== Arabidopsis thaliana RBP47C – Polyadenylate-binding protein RBP47C ==

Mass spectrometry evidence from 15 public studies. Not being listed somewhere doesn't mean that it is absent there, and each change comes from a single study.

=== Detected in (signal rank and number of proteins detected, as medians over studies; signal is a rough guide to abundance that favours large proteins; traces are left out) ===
mature pollen  rank 1800 of 3700 (1 study)
whole plant  rank 2600 of 6500 (3 studies, 2300 to 6100)
rosette  rank 2100 of 4000 (2 studies, 1300 to 2900)
root  rank 3100 of 7600 (3 studies, 2100 to 4700)
seedling  rank 2700 of 5400 (4 studies, 780 to 3000)

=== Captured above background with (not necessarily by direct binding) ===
oligo(dT) RNA interactome capture pull-downs from leaves of mature Arabidopsis thaliana Col-0 plants; UV crosslinked vs non-crosslinked oligo(dT) capture: quantified only in UV crosslinked (n=4)
pull-downs with beads from nucleoplasmic protein extract of Arabidopsis thaliana; AtGRP7 RNA-bait pull-down vs empty beads: 3.8-fold (n=4)